Drosophila melanogaster PHD finger protein 12 (PF1) [Q9W410]

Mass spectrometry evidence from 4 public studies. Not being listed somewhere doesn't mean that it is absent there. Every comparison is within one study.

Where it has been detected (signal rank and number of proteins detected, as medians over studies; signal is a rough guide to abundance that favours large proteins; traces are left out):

* prepupa [rank 4600 of 6900 (1 study)]

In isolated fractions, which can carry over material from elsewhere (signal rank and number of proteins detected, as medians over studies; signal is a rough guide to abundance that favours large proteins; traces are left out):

* Kc167 cells, nucleus [rank 370 of 3600 (1 study)]

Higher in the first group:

* dissected guts of adult male Drosophila melanogaster; P. entomophila infection (6 h) vs uninfected: 2.8× (n=5)
* dissected guts of adult male Drosophila melanogaster; P. entomophila infection (16 h) vs uninfected: 2.8× (n=5)
* dissected guts of adult female Drosophila melanogaster; P. entomophila infection (16 h) vs uninfected: 3.6× (n=5)

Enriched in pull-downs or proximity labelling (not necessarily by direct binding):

* nuclear extracts of Drosophila S2 cells; hangover-FLAG anti-FLAG IP vs untagged control anti-FLAG IP: 36× (n=3)
* nuclear extracts of Drosophila S2 cells; hangover-GFP anti-GFP IP vs untagged control anti-GFP IP: 120× (n=3)